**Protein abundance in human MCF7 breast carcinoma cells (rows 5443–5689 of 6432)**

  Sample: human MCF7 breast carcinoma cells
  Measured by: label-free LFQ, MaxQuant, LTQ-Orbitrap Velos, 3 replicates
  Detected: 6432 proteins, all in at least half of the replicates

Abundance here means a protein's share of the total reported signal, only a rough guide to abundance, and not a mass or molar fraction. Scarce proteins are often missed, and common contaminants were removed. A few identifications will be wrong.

gene,amount (ppm)
IFT122,7.8
STEEP1,7.8
ENTPD6,7.8
NEDD1,7.8
RUFY3,7.8
ZNF131,7.8
SGTB,7.8
SDC1,7.8
RCOR3,7.8
LAMB2,7.8
CCDC117,7.7
G6PC3,7.7
KLHDC2,7.7
IBA57,7.7
ARSA,7.7
SMPD1,7.7
AMDHD2,7.7
ORC1,7.7
C1orf167,7.7
ZNF316,7.7
NDUFA7,7.7
RMND5B,7.7
SGMS1,7.7
KALRN,7.7
SSH2,7.6
APAF1,7.6
IRF2BP2,7.6
TGS1,7.6
BNIP2,7.6
GLCE,7.6
TRMT2B,7.6
SLC7A11,7.5
APTX,7.5
SPIN2A/SPIN2B,7.5
WDR54,7.5
RMI2,7.5
CREB1,7.5
ZNF644,7.5
CENPC,7.5
CIB1,7.5
BRCA1,7.4
ELP6,7.4
RNF181,7.4
ADNP2,7.4
PACSIN1,7.4
BAP1,7.4
MGST2,7.4
IMPA2,7.4
PRKAB2,7.3
RALGPS2,7.3
UQCRQ,7.3
FASTKD1/GTPBP3,7.3
MNX1,7.3
CBR4,7.3
PTMS,7.3
TEAD4,7.3
MZT2B/MZT2A,7.3
ADAM17,7.3
ESCO2,7.3
NCOA2,7.3
FARP1,7.3
BIRC5,7.3
RHBDF2,7.3
TWNK,7.3
RAB25,7.2
DIAPH3,7.2
ALKBH3,7.2
STIM2,7.2
CASC3,7.2
NMI,7.2
PTS,7.2
BCL10,7.2
TYMP,7.2
ZC3H13,7.2
LRP8,7.2
EEIG2,7.1
DENND4C,7.1
PRXL2B,7.1
SLC9A1,7.1
ARRB2,7.1
DCAF5,7.1
RNF220,7.1
GALNT4,7.1
GORASP1,7.1
PTPN9,7.1
CELF2,7.1
SEC14L2,7.1
FPGT,7
RFXANK,7
MBIP,7
POMGNT2,7
FKTN,7
APOE,7
SMPD2,7
PTP4A1,7
MIF4GD,7
CEPT1,7
DNM1,7
SPG11,7
CCDC43,7
GPR108,6.9
PDP1,6.9
STAMBPL1,6.9
ADD3,6.9
SUMO2,6.9
VMA21,6.9
REL,6.9
TDRD3,6.9
CCNA2,6.9
PIKFYVE,6.9
LRIF1,6.9
FBXL12,6.9
ZFP91,6.8
L3MBTL2,6.8
CARNMT1,6.8
FAM169A,6.8
ESPL1,6.8
INPP5B,6.8
MTMR9,6.8
CLU,6.8
TRPM4,6.8
CACNA2D1,6.8
SELENOS,6.8
IPPK,6.8
FRY,6.8
ZNF512,6.8
RAB2B,6.8
PHF1,6.7
ZFAND1,6.7
UBAP1,6.7
TLN2,6.7
UGT2B17/UGT2B15,6.7
AUH,6.7
CAV2,6.6
NEU1,6.6
SRGAP1,6.6
SH2D4A,6.6
CEP170,6.6
SNUPN,6.6
WDR7,6.6
CD2BP2,6.6
APOBEC3C,6.6
ALKBH1,6.6
C1GALT1C1,6.6
BCKDHB,6.6
ANKMY2,6.6
CDK18,6.6
RBSN,6.6
CRAMP1,6.6
FBXL20,6.6
KCTD1,6.6
MYO19,6.5
DHX34,6.5
DCUN1D3,6.5
MCRIP1,6.5
BAK1,6.5
CWF19L2,6.5
THAP11,6.5
CCDC97,6.5
SLC6A14,6.4
ZNF740,6.4
AGPAT1,6.4
TAF1C,6.4
MRPL27,6.4
FBXO45,6.4
SETMAR,6.4
B4DWA9,6.4
PTPN7,6.4
COMMD7,6.4
CRAT,6.3
CDCA3,6.3
CPTP,6.3
PRR3,6.3
STX8,6.3
WEE1,6.3
KAT2A,6.3
OSBPL6,6.3
RPAP2,6.3
NCAM1,6.3
RTTN,6.3
SLC35F2,6.3
GLIPR2,6.3
MTSS2,6.3
GM2A,6.3
CLN5,6.3
ITPKC,6.3
WIPF2,6.3
NXN,6.2
MICAL1,6.2
MEIS2,6.2
SLC26A6,6.2
TMEM41B,6.2
POLR2I,6.2
CBX4,6.2
DNMT3B,6.2
DMD,6.2
MIER1,6.2
PPP2R3A,6.2
HSD17B11,6.2
RMDN2,6.2
MAP3K7,6.2
MIEF1,6.2
KBTBD6,6.1
TFPI,6.1
COQ9,6.1
SORBS3,6.1
PHLDB2,6.1
TYW1/TYW1B,6.1
CDK16,6.1
LPGAT1,6.1
SCAP,6.1
FMNL2,6.1
KIAA0415,6.1
XPA,6.1
GCAT,6
LSM7,6
FOSL2,6
THBS1,6
SIGMAR1,6
PHF23,6
AFTPH,6
LYRM1,6
CTSF,6
NUDT12,6
ZSWIM8,5.9
PUS7L,5.9
FAM133B,5.9
PLA2G12A,5.9
SLFN5,5.9
DAB2IP,5.9
SYTL1,5.8
SEPTIN10,5.8
CHST14,5.8
MEA1,5.8
PPM1D,5.8
LCMT2,5.8
RSL24D1,5.8
COL12A1,5.8
PRKAR1B,5.8
SGPP1,5.8
KCTD18,5.8
HAPLN1,5.8
APOBEC3B,5.7
CDR2,5.7
SIX4,5.7
HSPA6,5.7
WDR45,5.7